== NOC2L, Nucleolar complex protein 2 homolog, Homo sapiens (entries 1 to 277 of 833) ==

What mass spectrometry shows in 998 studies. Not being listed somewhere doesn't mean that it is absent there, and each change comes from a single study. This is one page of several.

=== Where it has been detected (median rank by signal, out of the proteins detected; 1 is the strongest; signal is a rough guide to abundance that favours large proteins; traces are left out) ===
iPSC-derived dopaminergic neurons [#61 of 8800 (1 study)]
293T cells (Homo sapiens with Severe acute respiratory syndrome coronavirus 2) [#420 of 7600 (1 study)]
Flp-In T-REx 293 cells [#450 of 8300 (1 study)]
CHME3 cells [#380 of 3800 (1 study)]
MEL202 R625G-DEG cells [#570 of 7900 (1 study)]
T2 cells [#480 of 4700 (1 study)]
N/TERT-1 keratinocytes [#630 of 6900 (1 study)]
MDA-MB-435 cells [#350 of 2000 (1 study)]
stem cell-derived cerebral organoids [#610 of 5600 (1 study)]
Huh7 cells (Homo sapiens with MERS coronavirus) [#690 of 6900 (1 study)]
cervical squamous cell carcinoma cells [#670 of 6300 (1 study)]
SK-MEL-28 cells [#730 of 7000 (2 studies, 600 to 870)]
LP-1 cells [#790 of 8100 (1 study)]
embryoid bodies [#760 of 7200 (1 study)]
1321N1 cells [#940 of 11000 (1 study)]
MDA-MB-231-LM2 cells [#680 of 5600 (1 study)]
TEX cells [#750 of 6800 (1 study)]
hESC-derived organoids [#780 of 7200 (1 study)]
MCF7 and T47D cells [#810 of 7400 (1 study)]
pluripotent stem cells [#720 of 5600 (1 study)]
SNU-C5 cells (Homo sapiens with Escherichia coli) [#940 of 9100 (1 study)]
RD cells [#880 of 7700 (2 studies, 760 to 990)]
embryonic stem cells [#840 of 7100 (6 studies, 460 to 1200)]
proximal tubular epithelial cells [#810 of 6400 (1 study)]
SK-MEL-2 cells [#840 of 6600 (1 study)]
293T cells [#760 of 5400 (2 studies, 410 to 1100)]
RH36 cells [#680 of 4300 (1 study)]
cultured cancer cells [#960 of 8300 (1 study)]
iPSC-derived cardiac cells [#880 of 6800 (1 study)]
SNU-C5 cells [#960 of 8000 (1 study)]
U1 cells (Homo sapiens with Human immunodeficiency virus 1) [#870 of 6400 (1 study)]
LS180 cells [#1200 of 11000 (1 study)]
prostate cancer cells [#1000 of 8400 (2 studies, 840 to 1200)]
PSN1 cells [#1100 of 8900 (1 study)]
mesangial cells [#940 of 6800 (1 study)]
JeKo-1 cells [#850 of 5500 (1 study)]
SK-MEL-147 cells [#1000 of 8000 (1 study)]
KYSE-270 cells [#1000 of 8300 (1 study)]
PEO1 cells [#920 of 6300 (1 study)]
NALM-6 cells [#1100 of 8100 (1 study)]
OV231 cells [#990 of 7200 (1 study)]
A549 cells (Homo sapiens with Influenza A virus) [#1000 of 7100 (4 studies, 880 to 2000)]
SH-SY5Y cells [#1000 of 7300 (14 studies, middle half 890 to 1100)]
HL-60 cells [#880 of 5400 (5 studies, 480 to 2400)]
BLM cells [#1100 of 7700 (1 study)]
A549 cells (Homo sapiens with Human adenovirus C serotype 5) [#900 of 5600 (1 study)]
OPM-2 cells [#1100 of 8100 (1 study)]
NCI-H23 cells [#900 of 5400 (2 studies, 740 to 1100)]
CD4+ T cells [#1100 of 7700 (3 studies, 410 to 2700)]
naive pluripotent stem cells [#810 of 4300 (1 study)]
Huh7 cells (Homo sapiens with SARS coronavirus) [#1000 of 6500 (1 study)]
pelvis bone marrow [#930 of 5500 (1 study)]
U937 cells [#960 of 5800 (5 studies, 810 to 1400)]
neuroblastoma cells [#650 of 2700 (2 studies, 640 to 670)]
CHP-212 cells [#550 of 1900 (1 study)]
KMS-34 cells [#870 of 4700 (1 study)]
A375R cells [#960 of 5600 (1 study)]
SUM159PT cells [#960 of 5600 (5 studies, 370 to 1600)]
ovarian clear cell carcinoma cells [#1000 of 6100 (1 study)]
SK-N-BE(2) cells (Homo sapiens with Human alphaherpesvirus 3) [#980 of 5600 (1 study)]
cultured breast cell line [#1100 of 6900 (1 study)]
low-grade serous ovarian cancer cells [#770 of 3400 (1 study)]
HT-1080 cells [#940 of 5000 (5 studies, 550 to 1400)]
KM12 cells [#990 of 5500 (2 studies, 910 to 1100)]
A375 cells [#1000 of 5900 (12 studies, middle half 940 to 1100)]
HAP1 cells [#1100 of 7000 (12 studies, middle half 980 to 1400)]
OCI-Ly1 cells [#1200 of 7900 (1 study)]
Burkitt lymphoma tumor [#950 of 4900 (1 study)]
SF188 cells [#720 of 2800 (1 study)]
TIG-3 cells [#1100 of 6700 (1 study)]
KM12L4a cells [#1000 of 5600 (1 study)]
HaCaT cells (Homo sapiens with Human alphaherpesvirus 1) [#1100 of 5800 (1 study)]
MOLM-13 cells [#1200 of 7600 (2 studies, 1100 to 1400)]
SU.86.86 cells [#1300 of 7900 (1 study)]
LUHMES cells [#970 of 4700 (2 studies, 900 to 1000)]
RKO cells [#1000 of 5200 (9 studies, middle half 840 to 1200)]
NCI-H2030 cells [#1100 of 5600 (2 studies, 680 to 1400)]
trophectoderm-like cells [#1300 of 8600 (1 study)]
bladder cancer cell lines [#990 of 4900 (1 study)]
RPMI-8226 cells [#1100 of 6200 (2 studies)]
PLB-985 cells [#1100 of 5900 (1 study)]
IMR-32 cells [#810 of 3200 (1 study)]
KBM-7 cells [#1300 of 7500 (1 study)]
induced pluripotent stem cells [#1200 of 7000 (20 studies, middle half 950 to 1300)]
SW480 cells [#1200 of 6700 (8 studies, middle half 980 to 1300)]
A549 cells (Homo sapiens with Simian adenovirus Y25 with Severe acute respiratory syndrome coronavirus 2) [#1200 of 6400 (1 study)]
LPS141 cells [#1200 of 6600 (1 study)]
tumor pericytes [#1100 of 5600 (1 study)]
1BR3-hTERT cells [#1300 of 7400 (1 study)]
OVCAR-3 cells [#1300 of 7300 (3 studies, 1000 to 1400)]
KCNR cells [#1400 of 8700 (1 study)]
NCI-H1568 cells [#1200 of 7200 (1 study)]
Huh7 cells (Homo sapiens with Severe acute respiratory syndrome coronavirus 2) [#1100 of 5900 (2 studies, 480 to 1800)]
HT-29 cells [#1300 of 7100 (6 studies, 730 to 2100)]
HEK293 cells [#1200 of 5900 (49 studies, middle half 860 to 1500)]
HCT116 cells [#1100 of 5100 (34 studies, middle half 890 to 1400)]
A431 cells [#1300 of 8000 (2 studies, 1300 to 1400)]
hTERT RPE-1 cells [#1300 of 7800 (2 studies, 1100 to 1600)]
OMM2.3 cells [#860 of 3300 (1 study)]
A549-hACE2 cells (Homo sapiens with Severe acute respiratory syndrome coronavirus 2) [#1200 of 6700 (1 study)]
midbrain organoids [#1200 of 6300 (1 study)]
MIA PaCa-2 cells [#1100 of 5600 (10 studies, middle half 950 to 1300)]
D283 Med cells [#1500 of 9600 (1 study)]
2102Ep cells [#860 of 3200 (1 study)]
gastric cancer cell lines [#1300 of 7500 (1 study)]
giant cell tumor of bone cells [#1300 of 7000 (1 study)]
iPSC-derived neuronal cells [#1300 of 7600 (1 study)]
Huh7 cells [#1300 of 7200 (11 studies, middle half 960 to 2200)]
Hs 578T cells [#1200 of 5600 (2 studies, 1100 to 1200)]
imBMEP-A cells [#920 of 3500 (1 study)]
Ewing sarcoma xenograft tumors (Homo sapiens with Mus musculus) [#1200 of 5600 (1 study)]
placenta barrier model [#1300 of 7000 (1 study)]
LS174T cells [#1100 of 4700 (2 studies, 930 to 1200)]
Ishikawa cells [#1300 of 6800 (1 study)]
Calu-3 cells [#1300 of 7400 (2 studies, 730 to 2000)]
HCT-15 cells [#1100 of 5400 (1 study)]
MEG-01 cells [#1300 of 7300 (2 studies, 1100 to 1600)]
A549-hACE2 cells [#1300 of 6700 (1 study)]
iPS cells [#910 of 3400 (5 studies, 500 to 1200)]
vertebra bone marrow [#1200 of 5400 (1 study)]
MUTZ-3 cells [#1000 of 4200 (1 study)]
ME-1 cells [#1200 of 5800 (1 study)]
T-REx-293 cells [#1300 of 7100 (2 studies, 730 to 1900)]
pancreatic cancer cells [#1300 of 6300 (3 studies, 680 to 1300)]
Flp-In 293 cells [#1400 of 7700 (1 study)]
limbal epithelial stem cells [#1000 of 4100 (1 study)]
A549 cells (Homo sapiens with Influenza B virus) [#1200 of 5300 (1 study)]
HMy2.C1R cells [#1400 of 7700 (1 study)]
fibroblasts (Homo sapiens with Human betaherpesvirus 5) [#1300 of 6900 (1 study)]
LS1034 cells [#1400 of 7900 (1 study)]
HaCaT cells [#1400 of 7100 (4 studies, 1000 to 1800)]
SW620 cells [#1300 of 6700 (4 studies, 1200 to 1500)]
T-ALL cells [#1100 of 4800 (2 studies)]
iPSC-derived midbrain progenitor cells [#1300 of 6700 (1 study)]
Caco-2 cells [#1300 of 6000 (4 studies, 970 to 2500)]
LM2 cells [#1400 of 7400 (1 study)]
BE(2)-C cells [#1200 of 5400 (2 studies, 880 to 1600)]
HEK293 Flp-In cells [#1500 of 8400 (1 study)]
JHOC-5 cells [#1400 of 6900 (2 studies, 910 to 1800)]
OV81.2 cells [#1400 of 7200 (1 study)]
SK-N-BE(2)-C cells [#1100 of 4700 (1 study)]
colorectal cancer organoids [#1300 of 6200 (3 studies, 1200 to 1500)]
Ramos cells [#1200 of 5400 (4 studies, 900 to 2300)]
DLD-1 cells [#1000 of 3800 (9 studies, middle half 920 to 1300)]
SaOS-2 cells [#1200 of 5400 (2 studies, 1200 to 1300)]
osteosarcoma cells [#1400 of 7100 (1 study)]
K562 cells [#1300 of 6000 (22 studies, middle half 1100 to 1700)]
HEK293T cells [#1300 of 5600 (40 studies, middle half 940 to 1600)]
MM6 cells [#1300 of 5900 (1 study)]
MelJuSo cells [#1200 of 5000 (2 studies, 850 to 1600)]
A2780 cells [#1400 of 7300 (3 studies, 1400 to 2300)]
A549 cells [#1300 of 6300 (26 studies, middle half 1200 to 1700)]
urothelial tumoroids [#1000 of 3800 (1 study)]
HMC3 cells [#1500 of 8100 (2 studies, 1000 to 2000)]
A549-ACE2 cells [#1300 of 5700 (3 studies, 1200 to 1400)]
A549-ACE2 cells (Homo sapiens with Severe acute respiratory syndrome coronavirus 2) [#1300 of 5700 (3 studies, 1100 to 1400)]
HD-MB03 cells [#1100 of 4300 (2 studies, 1100 to 1200)]
MV4-11 cells [#1400 of 6300 (6 studies, 1100 to 2100)]
NT2 cells [#1300 of 6100 (2 studies, 1200 to 1500)]
iPSC-derived cardiomyocyte differentiation culture [#1100 of 4400 (1 study)]
H9 embryonic stem cells [#1200 of 4600 (1 study)]
1411H cells [#780 of 2100 (1 study)]
22Rv1 cells [#1200 of 5200 (7 studies, 760 to 2200)]
HEL92.1.7 cells [#1300 of 5800 (1 study)]
SET-2 cells [#1400 of 5900 (1 study)]
skin tumor [#1400 of 6500 (1 study)]
LNCaP-abl cells [#760 of 1900 (1 study)]
VM-Cub-1 cells [#860 of 2400 (1 study)]
NB1 cells [#1600 of 8300 (2 studies, 1300 to 2000)]
SD-1 cells [#1300 of 5700 (1 study)]
A673 cells [#1400 of 5900 (2 studies, 930 to 1800)]
A549-ACE2 cells (Homo sapiens with Severe acute respiratory syndrome-related coronavirus) [#1300 of 5700 (1 study)]
foreskin fibroblasts [#1500 of 7200 (1 study)]
SK-N-SH cells [#1000 of 3300 (1 study)]
A-498 cells [#1300 of 5300 (2 studies, 1100 to 1500)]
SIG-M5 cells [#1400 of 5800 (1 study)]
KG-1 cells [#1400 of 6000 (1 study)]
MCF10A cells [#1400 of 5600 (9 studies, middle half 1300 to 1800)]
urothelial tumor cells [#1100 of 3700 (1 study)]
SKM-1 cells [#1400 of 6000 (1 study)]
GP2d cells [#1400 of 6200 (1 study)]
Calu-3 cells (Homo sapiens with Severe acute respiratory syndrome coronavirus 2) [#1600 of 7400 (4 studies, 960 to 2000)]
ES-2 cells [#1300 of 4800 (1 study)]
HepG2 cells [#1400 of 6200 (19 studies, middle half 1200 to 1800)]
UT-7 cells [#1400 of 5900 (1 study)]
Panc-1 cells [#1400 of 6200 (6 studies, 1100 to 2600)]
MFM223 and MDA-MB-231 cells [#1500 of 6900 (1 study)]
HPAC cells [#1400 of 6100 (1 study)]
H460 cells [#1300 of 4800 (2 studies, 1000 to 1500)]
KM12C cells [#1500 of 6800 (1 study)]
QBI-293 cells [#1600 of 7000 (1 study)]
Huh1 cells [#1400 of 5900 (2 studies, 1100 to 1800)]
RCC4 cells [#1500 of 6300 (1 study)]
MOLT-4 cells [#1400 of 5600 (2 studies)]
EOL-1 cells [#1400 of 5900 (1 study)]
cancer cell lines [#1600 of 6900 (2 studies, 450 to 2700)]
HPNE cells [#1300 of 4900 (1 study)]
Caki-1 cells [#1100 of 3400 (1 study)]
glioma stem cells [#1600 of 7000 (3 studies, 1400 to 2000)]
KM12SM cells [#1600 of 6700 (1 study)]
iPSC-derived retinal pigment epithelium [#1700 of 7600 (1 study)]
head and neck squamous cell carcinoma tumor [#1800 of 9200 (1 study)]
mesenchymal stem cells [#1600 of 6900 (2 studies, 720 to 2500)]
neural stem cells [#1800 of 8400 (2 studies, 1700 to 1900)]
Caco-2 cells (Homo sapiens with Severe acute respiratory syndrome coronavirus 2) [#1400 of 5100 (4 studies, 900 to 1700)]
NT2-D1 cells [#1300 of 4800 (1 study)]
THP-1 cells (Homo sapiens with Semliki Forest virus) [#1400 of 4900 (1 study)]
U2OS cells [#1400 of 5200 (18 studies, middle half 1100 to 1600)]
lymphoblastoid cells [#1200 of 3600 (2 studies, 1100 to 1300)]
kidney tubular epithelial cells [#1900 of 9200 (1 study)]
RC-K8 cells [#1700 of 7800 (1 study)]
DU145 cells [#1500 of 6200 (2 studies, 1200 to 1900)]
IGROV1 cells [#1400 of 5200 (1 study)]
AGS cells [#1400 of 5300 (3 studies, 1000 to 2900)]
H1792 cells [#1100 of 2900 (1 study)]
BPH1 cells [#790 of 1600 (1 study)]
neural progenitor cells [#1600 of 6500 (4 studies, 900 to 2000)]
SK-N-SH cells (Homo sapiens with West Nile virus) [#1100 of 3200 (1 study)]
LN-18 cells [#950 of 2300 (1 study)]
NLF cells [#1200 of 3600 (1 study)]
RS4;11 cells [#1500 of 5800 (1 study)]
Kasumi-1 cells [#1300 of 4500 (3 studies, 1100 to 2200)]
143B cells [#1400 of 4500 (1 study)]
Expi293F cells [#1200 of 3400 (1 study)]
SEM cells [#1800 of 8100 (1 study)]
Mast97 cells [#1900 of 8700 (1 study)]
SK-HEP-1 cells [#1200 of 3600 (1 study)]
acute myeloid leukemia cells [#1300 of 4300 (1 study)]
SUP-T1 cells [#1100 of 3100 (1 study)]
NIH:OVCAR-3 cells [#1400 of 4900 (1 study)]
SK-N-SH cells (Homo sapiens with Japanese encephalitis virus) [#1200 of 3200 (1 study)]
cancer-associated fibroblasts [#1700 of 6700 (2 studies, 1100 to 2300)]
umbilical vein endothelial cells [#1500 of 5600 (4 studies, 1300 to 2000)]
NCI-H292 cells [#1600 of 6000 (1 study)]
Merkel cell carcinoma xenograft tumor (Homo sapiens with Mus musculus) [#2100 of 11000 (1 study)]
Mono-Mac-6 cells [#1600 of 6000 (1 study)]
MDA-MB-468 cells [#1500 of 5600 (5 studies, 780 to 1900)]
LN-229 cells [#1100 of 2900 (1 study)]
colon cancer cells [#1600 of 6100 (1 study)]
glioblastoma cells [#1500 of 5400 (4 studies, 1100 to 5000)]
MAST109 cells [#1900 of 8700 (1 study)]
blastocyst [#1600 of 5800 (1 study)]
OCI-AML5 cells [#1600 of 5900 (1 study)]
SKOV3-IP1 cells [#1700 of 6300 (1 study)]
liver sinusoidal endothelial cells [#1700 of 6800 (1 study)]
LNCaP AI cells [#1700 of 6700 (1 study)]
iPSC-derived endothelial cells [#1700 of 6700 (1 study)]
CD8+ CAR-T cells [#1700 of 6400 (1 study)]
SNU-423 cells [#1700 of 6600 (1 study)]
SW48 cells [#1200 of 3400 (1 study)]
K029A cells [#1700 of 6600 (1 study)]
AML cells [#1600 of 5800 (4 studies, 720 to 2400)]
PL-21 cells [#1600 of 5700 (1 study)]
SiHa cells (Homo sapiens with Human papillomavirus type 16) [#1300 of 3900 (1 study)]
OE33 cells [#1400 of 4600 (2 studies, 1300 to 1600)]
ML-2 cells [#1600 of 5800 (1 study)]
CD34+ bone marrow cells [#1400 of 4100 (1 study)]
EGI-1 cells [#1600 of 5800 (1 study)]
SW1990 cells [#1800 of 7000 (1 study)]
NBL-S cells [#1300 of 3900 (1 study)]
MCF-7 cells [#1700 of 5900 (23 studies, middle half 1400 to 2000)]
BT-20 cells [#1900 of 8100 (1 study)]
OECM-1 cells [#1800 of 6700 (1 study)]
KG-1a cells [#1700 of 6000 (1 study)]
PC-3 cells [#1700 of 6000 (8 studies, middle half 1300 to 2000)]
SK-N-BE(2) cells [#1800 of 6600 (2 studies, 940 to 2600)]
patient-derived tumoroids [#1800 of 6600 (1 study)]
NCI-H929 cells [#2000 of 8500 (1 study)]
H1299 cells [#1700 of 5900 (2 studies, 1500 to 1800)]
OCI-AML2 cells [#1600 of 5200 (2 studies, 1100 to 2100)]
WM239A cells [#1900 of 7200 (1 study)]
pericytes [#1800 of 6500 (1 study)]
fibroblasts (Homo sapiens with human cytomegalovirus) [#1800 of 6600 (1 study)]
bone marrow mesenchymal stem cells [#1900 of 7100 (1 study)]
UM-UC-3 cells [#1400 of 4100 (2 studies, 1300 to 1600)]
OVSAHO cells [#1600 of 5000 (1 study)]
HFFF-TERT fibroblasts (Homo sapiens with Human betaherpesvirus 5) [#1900 of 7000 (2 studies)]